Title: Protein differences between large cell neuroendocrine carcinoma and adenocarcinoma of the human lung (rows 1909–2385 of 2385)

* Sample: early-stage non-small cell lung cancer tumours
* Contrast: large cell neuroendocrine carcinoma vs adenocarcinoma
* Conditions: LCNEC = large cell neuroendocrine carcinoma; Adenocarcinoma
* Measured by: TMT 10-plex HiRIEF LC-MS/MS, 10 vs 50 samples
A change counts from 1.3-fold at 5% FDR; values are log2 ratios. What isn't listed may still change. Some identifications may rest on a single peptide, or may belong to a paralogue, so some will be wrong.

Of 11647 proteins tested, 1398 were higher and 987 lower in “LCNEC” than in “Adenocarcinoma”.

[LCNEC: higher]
gene_name,protein,log2_fold_change
KRBA1,KRAB-A domain containing 1,+0.5
CLIP4,CAP-Gly domain-containing linker protein 4,+0.5
DPYSL5,Dihydropyrimidinase-related protein 5,+0.5
MACROH2A1,Core histone macro-H2A.1,+0.5
TAF2,Transcription initiation factor TFIID subunit 2,+0.5
LDB1,LIM domain binding 1,+0.5
AHI1,Jouberin,+0.5
MASTL,Serine/threonine-protein kinase greatwall,+0.5
DPH5,Diphthine methyl ester synthase,+0.5
CBX8,Chromobox protein homolog 8,+0.5
HNRNPCL1,Heterogeneous nuclear ribonucleoprotein C-like 1,+0.5
PANX1,Pannexin-1,+0.5
PRDM15,PR/SET domain 15,+0.5
DPF2,Zinc finger protein ubi-d4,+0.5
FBXL19,F-box and leucine rich repeat protein 19,+0.5
FAM171A2,Protein FAM171A2,+0.5
MCRS1,Microspherule protein 1,+0.5
OTUD5,OTU domain-containing protein 5,+0.5
PRKDC,DNA-dependent protein kinase catalytic subunit,+0.5
TBL1Y,F-box-like/WD repeat-containing protein TBL1Y,+0.5
KANSL3,KAT8 regulatory NSL complex subunit 3,+0.5
ZNF136,Zinc finger protein 136,+0.5
SHMT2,"Serine hydroxymethyltransferase, mitochondrial",+0.5
H1-10,Histone H1.10,+0.5
VTA1,vesicle trafficking 1,+0.5
ASPHD2,Aspartate beta-hydroxylase domain-containing protein 2,+0.5
ST14,Suppressor of tumorigenicity 14 protein,+0.5
ZNF483,Zinc finger protein 483,+0.5
DMAP1,DNA methyltransferase 1-associated protein 1,+0.5
CTNNBL1,Beta-catenin-like protein 1,+0.5
TBC1D31,TBC1 domain family member 31,+0.5
PHF19,PHD finger protein 19,+0.5
PRPS2,Ribose-phosphate pyrophosphokinase 2,+0.5
PITPNM2,Membrane-associated phosphatidylinositol transfer protein 2,+0.5
HECTD4,HECT domain E3 ubiquitin protein ligase 4,+0.5
RPS6KA5,Ribosomal protein S6 kinase alpha-5,+0.5
NAV2,Neuron navigator 2,+0.5
ELF3,ETS-related transcription factor Elf-3,+0.5
ZNF189,Zinc finger protein 189,+0.5
NCOA5,Nuclear receptor coactivator 5,+0.5
PBX3,Pre-B-cell leukemia transcription factor 3,+0.5
HMG20B,SWI/SNF-related matrix-associated actin-dependent regulator of chromatin subfamily E member 1-related,+0.5
STXBP6,Syntaxin-binding protein 6,+0.5
HNRNPL,Heterogeneous nuclear ribonucleoprotein L,+0.5
PRDM10,PR domain zinc finger protein 10,+0.5
EPC2,Enhancer of polycomb homolog 2,+0.5
SIX4,Homeobox protein SIX4,+0.5
RPA1,Replication protein A 70 kDa DNA-binding subunit,+0.5
C14orf93,Uncharacterized protein C14orf93,+0.5
CEP250,Centrosome-associated protein CEP250,+0.5
NONO,Non-POU domain-containing octamer-binding protein,+0.5
BAZ1B,Tyrosine-protein kinase BAZ1B,+0.5
ZBED1,E3 SUMO-protein ligase ZBED1,+0.5
GLMN,Glomulin,+0.5
SMARCAD1,SWI/SNF-related matrix-associated actin-dependent regulator of chromatin subfamily A containing DEAD/H box 1,+0.5
PDS5A,Sister chromatid cohesion protein PDS5 homolog A,+0.5
PSMG1,Proteasome assembly chaperone 1,+0.5
KLHL15,Kelch-like protein 15,+0.5
ARID1B,AT-rich interactive domain-containing protein 1B,+0.5
ETAA1,Ewing's tumor-associated antigen 1,+0.5
NR2F1,COUP transcription factor 1,+0.5
MSL1,male specific lethal 1 homolog,+0.5
OSBPL6,Oxysterol-binding protein-related protein 6,+0.5
AMOT,Angiomotin,+0.5
HNRNPDL,heterogeneous nuclear ribonucleoprotein D like,+0.5
CHRAC1,Chromatin accessibility complex protein 1,+0.5
LCMT2,tRNA wybutosine-synthesizing protein 4,+0.5
PPP4R3A,Serine/threonine-protein phosphatase 4 regulatory subunit 3A,+0.5
CLK2,CDC like kinase 2,+0.5
PSME4,Proteasome activator complex subunit 4,+0.5
ZNF184,Zinc finger protein 184,+0.5
TACC3,Transforming acidic coiled-coil-containing protein 3,+0.5
GTF3C4,General transcription factor 3C polypeptide 4,+0.5
CHEK2,checkpoint kinase 2,+0.5
PRPF19,Pre-mRNA-processing factor 19,+0.5
ATL1,Atlastin-1,+0.5
ZNF770,Zinc finger protein 770,+0.5
CHD2,Chromodomain-helicase-DNA-binding protein 2,+0.5
PPIE,Peptidyl-prolyl cis-trans isomerase E,+0.5
ACTMAP,Actin maturation protease,+0.5
DDX5,Probable ATP-dependent RNA helicase DDX5,+0.5
CELSR2,Cadherin EGF LAG seven-pass G-type receptor 2,+0.5
PSTK,phosphoseryl-tRNA kinase,+0.5
YBX1,Y-box-binding protein 1,+0.5
U2AF1,Splicing factor U2AF 35 kDa subunit,+0.5
PPM1D,Protein phosphatase 1D,+0.5
KAT2A,Histone acetyltransferase KAT2A,+0.5
CADM1,cell adhesion molecule 1,+0.5
MED1,Mediator of RNA polymerase II transcription subunit 1,+0.5
CRNKL1,Crooked neck-like protein 1,+0.5
RBPJ,Recombining binding protein suppressor of hairless,+0.5
C9orf78,Splicing factor C9orf78,+0.5
RNASEH2A,Ribonuclease H2 subunit A,+0.5
SYNCRIP,Heterogeneous nuclear ribonucleoprotein Q,+0.5
CFAP298,Cilia- and flagella-associated protein 298,+0.5
NXF1,Nuclear RNA export factor 1,+0.5
GRHL2,grainyhead like transcription factor 2,+0.5
KAT6A,Histone acetyltransferase KAT6A,+0.5
GTPBP2,GTP-binding protein 2,+0.5
LRIG2,Leucine-rich repeats and immunoglobulin-like domains protein 2,+0.5
SMARCA4,SWI/SNF-related matrix-associated actin-dependent regulator of chromatin subfamily A member 4,+0.5
YJU2,Splicing factor YJU2,+0.5
CAAP1,Caspase activity and apoptosis inhibitor 1,+0.5
NAP1L4,nucleosome assembly protein 1 like 4,+0.5
CTPS1,CTP synthase 1,+0.5
LIN37,Protein lin-37 homolog,+0.5
CUEDC2,CUE domain-containing protein 2,+0.5
ZBTB24,Zinc finger and BTB domain-containing protein 24,+0.5
RNASEH2B,Ribonuclease H2 subunit B,+0.5
PPME1,Protein phosphatase methylesterase 1,+0.5
ZNF341,Zinc finger protein 341,+0.5
ZNF562,zinc finger protein 562,+0.5
GZMB,granzyme B,+0.5
COTL1,Coactosin-like protein,+0.5
ZNF557,Zinc finger protein 557,+0.5
USF2,Upstream stimulatory factor 2,+0.5
PNN,Pinin,+0.5
BPTF,bromodomain PHD finger transcription factor,+0.5
PPP6R3,protein phosphatase 6 regulatory subunit 3,+0.5
SCAF8,SR-related and CTD-associated factor 8,+0.5
CTCF,Transcriptional repressor CTCF,+0.5
EDARADD,EDAR associated death domain,+0.5
NFYC,Nuclear transcription factor Y subunit gamma,+0.5
PCMTD2,Protein-L-isoaspartate O-methyltransferase domain-containing protein 2,+0.5
ZNF830,Zinc finger protein 830,+0.5
DSP,Desmoplakin,+0.5
KANSL2,KAT8 regulatory NSL complex subunit 2,+0.5
H3C1,Histone H3.1,+0.5
ILF2,Interleukin enhancer-binding factor 2,+0.5
TUBB3,Tubulin beta-3 chain,+0.5
CMIP,C-Maf-inducing protein,+0.5
ZFP91,E3 ubiquitin-protein ligase ZFP91,+0.5
KIAA0586,,+0.5
NR2C1,Nuclear receptor subfamily 2 group C member 1,+0.5
HLTF,helicase like transcription factor,+0.5
KDM6B,Lysine-specific demethylase 6B,+0.5
SMCHD1,Structural maintenance of chromosomes flexible hinge domain-containing protein 1,+0.5
NKRF,NF-kappa-B-repressing factor,+0.5
ZMYM6,Zinc finger MYM-type protein 6,+0.5
ELAVL1,ELAV-like protein 1,+0.5
LSM14A,Protein LSM14 homolog A,+0.5
TUT4,Terminal uridylyltransferase 4,+0.5
PRPF38B,Pre-mRNA-splicing factor 38B,+0.5
OARD1,ADP-ribose glycohydrolase OARD1,+0.5
DPYSL3,Dihydropyrimidinase-related protein 3,+0.5
AFF1,AF4/FMR2 family member 1,+0.5
YTHDC1,YTH domain containing 1,+0.5
TIGD2,tigger transposable element derived 2,+0.5
MIS12,Protein MIS12 homolog,+0.5
SMC6,Structural maintenance of chromosomes protein 6,+0.5
NUDC,Nuclear migration protein nudC,+0.5
RAD51D,DNA repair protein RAD51 homolog 4,+0.5
MAPK12,Mitogen-activated protein kinase 12,+0.5
RNF187,E3 ubiquitin-protein ligase RNF187,+0.5
INSR,Insulin receptor,+0.5
RBM4B,RNA-binding protein 4B,+0.5
CCAR2,cell cycle and apoptosis regulator 2,+0.5
AQR,RNA helicase aquarius,+0.5
FAM50A,Protein FAM50A,+0.5
GABARAPL2,Gamma-aminobutyric acid receptor-associated protein-like 2,+0.5
XAB2,Pre-mRNA-splicing factor SYF1,+0.5
RBM10,RNA-binding protein 10,+0.5
SAP18,Histone deacetylase complex subunit SAP18,+0.5
BRMS1L,Breast cancer metastasis-suppressor 1-like protein,+0.5
CDK9,Cyclin-dependent kinase 9,+0.5
BRD8,Bromodomain-containing protein 8,+0.5
DHFR,Dihydrofolate reductase,+0.4
ZC3H10,Zinc finger CCCH domain-containing protein 10,+0.4
ZSCAN20,Zinc finger and SCAN domain-containing protein 20,+0.4
XYLT1,Xylosyltransferase 1,+0.4
WDR83,WD repeat domain-containing protein 83,+0.4
ENSP00000494137.1,RNA polymerase II subunit A,+0.4
TIA1,TIA1 cytotoxic granule associated RNA binding protein,+0.4
SMC5,Structural maintenance of chromosomes protein 5,+0.4
TRIM28,Transcription intermediary factor 1-beta,+0.4
ZBTB14,Zinc finger and BTB domain-containing protein 14,+0.4
ZNF202,Zinc finger protein 202,+0.4
NUP153,Nuclear pore complex protein Nup153,+0.4
CDC40,Pre-mRNA-processing factor 17,+0.4
WDR5,WD repeat-containing protein 5,+0.4
RBM42,RNA-binding protein 42,+0.4
PAPOLA,Poly(A) polymerase alpha,+0.4
TOP2B,DNA topoisomerase 2-beta,+0.4
ILKAP,Integrin-linked kinase-associated serine/threonine phosphatase 2C,+0.4
SUPT4H1,Transcription elongation factor SPT4,+0.4
CDC73,Parafibromin,+0.4
SPEN,Msx2-interacting protein,+0.4
SUV39H1,Histone-lysine N-methyltransferase SUV39H1,+0.4
PRPF38A,Pre-mRNA-splicing factor 38A,+0.4
H1-3,Histone H1.3,+0.4
BUD31,Protein BUD31 homolog,+0.4
RASSF6,Ras association domain-containing protein 6,+0.4
SUPT6H,Transcription elongation factor SPT6,+0.4
INTU,Protein inturned,+0.4
ZNF507,Zinc finger protein 507,+0.4
ZNF689,Zinc finger protein 689,+0.4
RALYL,RALY RNA binding protein like,+0.4
HAUS8,HAUS augmin-like complex subunit 8,+0.4
HNRNPLL,Heterogeneous nuclear ribonucleoprotein L-like,+0.4
ZNF362,Zinc finger protein 362,+0.4
ZNF280C,Zinc finger protein 280C,+0.4
SENP1,Sentrin-specific protease 1,+0.4
POMK,Protein O-mannose kinase,+0.4
REXO4,RNA exonuclease 4,+0.4
RAVER2,Ribonucleoprotein PTB-binding 2,+0.4
SCAI,Protein SCAI,+0.4
ZNF32,Zinc finger protein 32,+0.4
ZNF236,zinc finger protein 236,+0.4
GATAD2B,Transcriptional repressor p66-beta,+0.4
NSMCE4A,Non-structural maintenance of chromosomes element 4 homolog A,+0.4
TERF1,Telomeric repeat-binding factor 1,+0.4
SFMBT1,Scm-like with four MBT domains protein 1,+0.4
NSMCE1,Non-structural maintenance of chromosomes element 1 homolog,+0.4
SMARCC2,SWI/SNF complex subunit SMARCC2,+0.4
RBM8A,RNA-binding protein 8A,+0.4
SPTY2D1,Protein SPT2 homolog,+0.4
GEMIN2,Gem-associated protein 2,+0.4
TXLNG,Gamma-taxilin,+0.4
POLI,DNA polymerase iota,+0.4
MAGOH,Protein mago nashi homolog,+0.4
SNRNP48,U11/U12 small nuclear ribonucleoprotein 48 kDa protein,+0.4
ZSCAN26,zinc finger and SCAN domain containing 26,+0.4
PHF3,PHD finger protein 3,+0.4
GAB2,GRB2-associated-binding protein 2,+0.4
MED23,Mediator of RNA polymerase II transcription subunit 23,+0.4
SAFB2,Scaffold attachment factor B2,+0.4
TRMT61A,tRNA (adenine(58)-N(1))-methyltransferase catalytic subunit TRMT61A,+0.4
DHPS,Deoxyhypusine synthase,+0.4
PSME3,Proteasome activator complex subunit 3,+0.4
UBE2M,NEDD8-conjugating enzyme Ubc12,+0.4
FBXO46,F-box only protein 46,+0.4
PASK,PAS domain-containing serine/threonine-protein kinase,+0.4
ELOVL7,ELOVL fatty acid elongase 7,+0.4
ZBTB21,Zinc finger and BTB domain-containing protein 21,+0.4
ISY1,Pre-mRNA-splicing factor ISY1 homolog,+0.4
H2AZ1,Histone H2A.Z,+0.4
KHDRBS1,"KH domain-containing, RNA-binding, signal transduction-associated protein 1",+0.4
DHX36,ATP-dependent DNA/RNA helicase DHX36,+0.4
MBD6,Methyl-CpG-binding domain protein 6,+0.4
LRRC42,Leucine-rich repeat-containing protein 42,+0.4
PAFAH1B3,Platelet-activating factor acetylhydrolase IB subunit alpha1,+0.4
YTHDF2,YTH domain-containing family protein 2,+0.4
CEP131,Centrosomal protein of 131 kDa,+0.4
RXRB,Retinoic acid receptor RXR-beta,+0.4
POC1A,POC1 centriolar protein homolog A,+0.4
PRR14L,Protein PRR14L,+0.4
GTF3C3,General transcription factor 3C polypeptide 3,+0.4
NSUN2,RNA cytosine C(5)-methyltransferase NSUN2,+0.4
SMC3,Structural maintenance of chromosomes protein 3,+0.4
RBM23,Probable RNA-binding protein 23,+0.4
ZC3H11A,Zinc finger CCCH domain-containing protein 11A,+0.4
PLRG1,Pleiotropic regulator 1,+0.4
GTF2IRD1,GTF2I repeat domain containing 1,+0.4
SLC39A3,Zinc transporter ZIP3,+0.4
PAN3,PAN2-PAN3 deadenylation complex subunit PAN3,+0.4
FAR2,Fatty acyl-CoA reductase 2,+0.4
PDXP,Chronophin,+0.4
ADAM22,ADAM metallopeptidase domain 22,+0.4
EIF4A3,eukaryotic translation initiation factor 4A3,+0.4
MSANTD3,Myb/SANT DNA binding domain containing 3,+0.4
SUV39H2,Histone-lysine N-methyltransferase SUV39H2,+0.4
KDF1,Keratinocyte differentiation factor 1,+0.4
ZFR,Zinc finger RNA-binding protein,+0.4
MID1,E3 ubiquitin-protein ligase Midline-1,+0.4
JUN,Transcription factor Jun,+0.4
ZFP1,ZFP1 zinc finger protein,+0.4
SYF2,Pre-mRNA-splicing factor SYF2,+0.4
EP400,E1A-binding protein p400,+0.4
RBM27,RNA-binding protein 27,+0.4
RBAK,RB-associated KRAB zinc finger protein,+0.4
PREP,prolyl endopeptidase,+0.4
SFR1,Swi5-dependent recombination DNA repair protein 1 homolog,+0.4
TTL,Tubulin--tyrosine ligase,+0.4
ICE2,Little elongation complex subunit 2,+0.4
CMTM7,CKLF-like MARVEL transmembrane domain-containing protein 7,+0.4
KNOP1,Lysine-rich nucleolar protein 1,+0.4
CHD1,chromodomain helicase DNA binding protein 1,+0.4
POU2F1,POU class 2 homeobox 1,+0.4
SNIP1,Smad nuclear-interacting protein 1,+0.4
RTN3,Reticulon-3,+0.4
CLNS1A,Methylosome subunit pICln,+0.4
CCDC167,Coiled-coil domain-containing protein 167,+0.4
MPND,MPN domain-containing protein,+0.4
DDX17,DEAD-box helicase 17,+0.4
TAF1C,TATA box-binding protein-associated factor RNA polymerase I subunit C,+0.4
VANGL2,Vang-like protein 2,+0.4
WBP4,WW domain-binding protein 4,+0.4
VRK3,Serine/threonine-protein kinase VRK3,+0.4
AAR2,Protein AAR2 homolog,+0.4
TMA16,Translation machinery-associated protein 16,+0.4
RSRC2,Arginine/serine-rich coiled-coil protein 2,+0.4
NSMCE2,E3 SUMO-protein ligase NSE2,+0.4
FANCF,Fanconi anemia group F protein,+0.4
PSMG2,Proteasome assembly chaperone 2,+0.4
MED24,mediator complex subunit 24,+0.4
ZNF410,zinc finger protein 410,+0.4
EXOSC9,Exosome complex component RRP45,+0.4
KDM3B,Lysine-specific demethylase 3B,+0.4
PCGF6,Polycomb group RING finger protein 6,+0.4
PYROXD1,Pyridine nucleotide-disulfide oxidoreductase domain-containing protein 1,+0.4
DDX6,Probable ATP-dependent RNA helicase DDX6,+0.4
PUM3,Pumilio homolog 3,+0.4
DHX16,Pre-mRNA-splicing factor ATP-dependent RNA helicase DHX16,+0.4
SCNM1,Sodium channel modifier 1,+0.4
TMEM38B,Trimeric intracellular cation channel type B,+0.4
XRCC3,DNA repair protein XRCC3,+0.4
TARDBP,TAR DNA-binding protein 43,+0.4
NELFB,Negative elongation factor B,+0.4
REXO1,RNA exonuclease 1 homolog,+0.4
VIRMA,Protein virilizer homolog,+0.4
RBBP5,Retinoblastoma-binding protein 5,+0.4
SLC16A1,Monocarboxylate transporter 1,+0.4
MGA,"MGA, MAX dimerization protein",+0.4
DYRK1B,Dual specificity tyrosine-phosphorylation-regulated kinase 1B,+0.4
ATF7IP,Activating transcription factor 7-interacting protein 1,+0.4
DDX55,ATP-dependent RNA helicase DDX55,+0.4
DDX39B,DExD-box helicase 39B,+0.4
GTF2E2,Transcription initiation factor IIE subunit beta,+0.4
TSTD2,Thiosulfate sulfurtransferase/rhodanese-like domain-containing protein 2,+0.4
LCOR,Ligand-dependent corepressor,+0.4
BLMH,Bleomycin hydrolase,+0.4
MORF4L1,Mortality factor 4-like protein 1,+0.4
EDRF1,Erythroid differentiation-related factor 1,+0.4
RAB34,"RAB34, member RAS oncogene family",+0.4
MACROH2A2,Core histone macro-H2A.2,+0.4
ELAC2,Zinc phosphodiesterase ELAC protein 2,+0.4
CRY1,Cryptochrome-1,+0.4
BCL2L2,Bcl-2-like protein 2,+0.4
U2AF1L4,Splicing factor U2AF 26 kDa subunit,+0.4
TAF6L,TAF6-like RNA polymerase II p300/CBP-associated factor-associated factor 65 kDa subunit 6L,+0.4
SFPQ,"Splicing factor, proline- and glutamine-rich",+0.4
SNRPD2,Small nuclear ribonucleoprotein Sm D2,+0.4
TXNL4A,Thioredoxin-like protein 4A,+0.4
PDE5A,"cGMP-specific 3',5'-cyclic phosphodiesterase",+0.4
SAMD4B,sterile alpha motif domain containing 4B,+0.4
BICRAL,BRD4-interacting chromatin-remodeling complex-associated protein-like,+0.4
CHORDC1,Cysteine and histidine-rich domain-containing protein 1,+0.4
PCIF1,mRNA (2'-O-methyladenosine-N(6)-)-methyltransferase,+0.4
DDX51,ATP-dependent RNA helicase DDX51,+0.4
SUDS3,Sin3 histone deacetylase corepressor complex component SDS3,+0.4
PDZRN3,E3 ubiquitin-protein ligase PDZRN3,+0.4
HECA,Headcase protein homolog,+0.4
YRDC,Threonylcarbamoyl-AMP synthase,+0.4
GSK3B,Glycogen synthase kinase-3 beta,+0.4
TCEA1,Transcription elongation factor A protein 1,+0.4
PIN1,Peptidyl-prolyl cis-trans isomerase NIMA-interacting 1,+0.4
MTA2,Metastasis-associated protein MTA2,+0.4
CETN3,centrin 3,+0.4
POGLUT2,Protein O-glucosyltransferase 2,+0.4
CEP152,Centrosomal protein of 152 kDa,+0.4
TBCC,Tubulin-specific chaperone C,+0.4
CLK1,Dual specificity protein kinase CLK1,+0.4
GPKOW,G-patch domain and KOW motifs-containing protein,+0.4
ALMS1,"ALMS1, centrosome and basal body associated protein",+0.4
KAT8,Histone acetyltransferase KAT8,+0.4
SNRPD1,Small nuclear ribonucleoprotein Sm D1,+0.4
ZNF579,Zinc finger protein 579,+0.4
MEX3C,RNA-binding E3 ubiquitin-protein ligase MEX3C,+0.4
CCDC15,Coiled-coil domain-containing protein 15,+0.4
SIRT1,NAD-dependent protein deacetylase sirtuin-1,+0.4
PUS3,tRNA pseudouridine(38/39) synthase,+0.4
FRA10AC1,Protein FRA10AC1,+0.4
RAD54L2,Helicase ARIP4,+0.4
U2AF2,Splicing factor U2AF 65 kDa subunit,+0.4
SIN3A,Paired amphipathic helix protein Sin3a,+0.4
SCAF11,Protein SCAF11,+0.4
PLA2G6,85/88 kDa calcium-independent phospholipase A2,+0.4
DTD1,D-aminoacyl-tRNA deacylase 1,+0.4
SMARCD2,"SWI/SNF related, matrix associated, actin dependent regulator of chromatin, subfamily d, member 2",+0.4
FUS,RNA-binding protein FUS,+0.4
THAP11,THAP domain-containing protein 11,+0.4
L3MBTL2,Lethal(3)malignant brain tumor-like protein 2,+0.4
DHX35,Probable ATP-dependent RNA helicase DHX35,+0.4
SYNJ2,Synaptojanin-2,+0.4
TSN,translin,+0.4
NAV1,Neuron navigator 1,+0.4
FLYWCH1,FLYWCH-type zinc finger-containing protein 1,+0.4
PRR3,Proline-rich protein 3,+0.4
IFT81,Intraflagellar transport protein 81 homolog,+0.4
LSM14A,"LSM14A, mRNA processing body assembly factor",+0.4
NARS,asparaginyl-tRNA synthetase,+0.4
KDM5A,Lysine-specific demethylase 5A,+0.4
ATF6,Cyclic AMP-dependent transcription factor ATF-6 alpha,+0.4
GTF2F2,General transcription factor IIF subunit 2,+0.4
DGCR8,Microprocessor complex subunit DGCR8,+0.4
SAP30,Histone deacetylase complex subunit SAP30,+0.4
HNRNPR,Heterogeneous nuclear ribonucleoprotein R,+0.4
SMAD2,Mothers against decapentaplegic homolog 2,+0.4
PINX1,PIN2/TERF1-interacting telomerase inhibitor 1,+0.4
RNF40,E3 ubiquitin-protein ligase BRE1B,+0.4
ZNF639,Zinc finger protein 639,+0.4
TMPO,"Lamina-associated polypeptide 2, isoforms beta/gamma",+0.4
CADM4,Cell adhesion molecule 4,+0.4
CWF19L2,CWF19-like protein 2,+0.4
PPM1G,Protein phosphatase 1G,+0.4
SNRPF,Small nuclear ribonucleoprotein F,+0.4
RBM12B,RNA-binding protein 12B,+0.4
SMU1,WD40 repeat-containing protein SMU1,+0.4
SRRT,Serrate RNA effector molecule homolog,+0.4
LENG8,Leukocyte receptor cluster member 8,+0.4
ZNF384,Zinc finger protein 384,+0.4
ORC5,Origin recognition complex subunit 5,+0.4
FOXP1,Forkhead box protein P1,+0.4
TCEA2,Transcription elongation factor A protein 2,+0.4
YY1,Transcriptional repressor protein YY1,+0.4
SART3,"Spliceosome associated factor 3, U4/U6 recycling protein",+0.4
RNMT,mRNA cap guanine-N(7) methyltransferase,+0.4
C2CD3,C2 domain-containing protein 3,+0.4
HSPH1,Heat shock protein 105 kDa,+0.4
HNRNPU,Heterogeneous nuclear ribonucleoprotein U,+0.4
PHLPP1,PH domain leucine-rich repeat-containing protein phosphatase 1,+0.4
CACYBP,Calcyclin-binding protein,+0.4
FAF1,FAS-associated factor 1,+0.4
MICAL3,[F-actin]-monooxygenase MICAL3,+0.4
HDAC3,Histone deacetylase 3,+0.4
PGBD5,PiggyBac transposable element-derived protein 5,+0.4
LRP6,LDL receptor related protein 6,+0.4
ZNF771,Zinc finger protein 771,+0.4
WAC,WW domain-containing adapter protein with coiled-coil,+0.4
PRPF3,U4/U6 small nuclear ribonucleoprotein Prp3,+0.4
MELTF,Melanotransferrin,+0.4
SGTA,Small glutamine-rich tetratricopeptide repeat-containing protein alpha,+0.4
TAF15,TATA-binding protein-associated factor 2N,+0.4
PTPN2,Tyrosine-protein phosphatase non-receptor type 2,+0.4
PROSER1,Proline and serine-rich protein 1,+0.4
ZNG1B,Zinc-regulated GTPase metalloprotein activator 1B,+0.4
TCF12,Transcription factor 12,+0.4
ZBTB1,Zinc finger and BTB domain-containing protein 1,+0.4
UBAP2,ubiquitin associated protein 2,+0.4
NUP210,Nuclear pore membrane glycoprotein 210,+0.4
CDYL,Chromodomain Y-like protein,+0.4
PRPF4,U4/U6 small nuclear ribonucleoprotein Prp4,+0.4
BRPF3,Bromodomain and PHD finger-containing protein 3,+0.4
POLR3C,DNA-directed RNA polymerase III subunit RPC3,+0.4
CSTF3,Cleavage stimulation factor subunit 3,+0.4
KAT5,Histone acetyltransferase KAT5,+0.4
DHX9,ATP-dependent RNA helicase A,+0.4
ORC4,Origin recognition complex subunit 4,+0.4
NXPE3,NXPE family member 3,+0.4
INPPL1,"Phosphatidylinositol 3,4,5-trisphosphate 5-phosphatase 2",+0.4
TOE1,Target of EGR1 protein 1,+0.4
RPUSD4,"Pseudouridylate synthase RPUSD4, mitochondrial",+0.4
ZC3H3,Zinc finger CCCH domain-containing protein 3,+0.4
GTF3C1,General transcription factor 3C polypeptide 1,+0.4

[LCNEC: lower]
gene_name,name,log2_fold_change
S1PR2,sphingosine-1-phosphate receptor 2,-0.4
GLIPR1,Glioma pathogenesis-related protein 1,-0.4
TMEM43,Transmembrane protein 43,-0.4
UBA7,Ubiquitin-like modifier-activating enzyme 7,-0.4
VWA5A,von Willebrand factor A domain-containing protein 5A,-0.4
APBA1,Amyloid-beta A4 precursor protein-binding family A member 1,-0.4
CTH,Cystathionine gamma-lyase,-0.4
RIN2,Ras and Rab interactor 2,-0.4
VASN,Vasorin,-0.4
CCPG1,Cell cycle progression protein 1,-0.4
PAG1,Phosphoprotein associated with glycosphingolipid-enriched microdomains 1,-0.4
TK2,"thymidine kinase 2, mitochondrial",-0.4
LPP,Lipoma-preferred partner,-0.4
PATJ,"PATJ, crumbs cell polarity complex component",-0.4
FUNDC1,FUN14 domain-containing protein 1,-0.4
TRIM5,Tripartite motif-containing protein 5,-0.4
ABHD4,(Lyso)-N-acylphosphatidylethanolamine lipase,-0.4
CASP8,Caspase-8,-0.4
TMCO3,Transmembrane and coiled-coil domain-containing protein 3,-0.4
TMED5,Transmembrane emp24 domain-containing protein 5,-0.4
VAMP3,Vesicle-associated membrane protein 3,-0.4
FZD1,Frizzled-1,-0.4
B4GALT7,"Beta-1,4-galactosyltransferase 7",-0.4
CRYL1,Lambda-crystallin homolog,-0.4
DENND3,DENN domain containing 3,-0.4
LHPP,Phospholysine phosphohistidine inorganic pyrophosphate phosphatase,-0.4
ATP23,Mitochondrial inner membrane protease ATP23 homolog,-0.4
CD33,Myeloid cell surface antigen CD33,-0.4
RAP2B,Ras-related protein Rap-2b,-0.4
RNF170,E3 ubiquitin-protein ligase RNF170,-0.4
TPD52L2,Tumor protein D54,-0.4
CLIP1,CAP-Gly domain-containing linker protein 1,-0.4
VIM,Vimentin,-0.4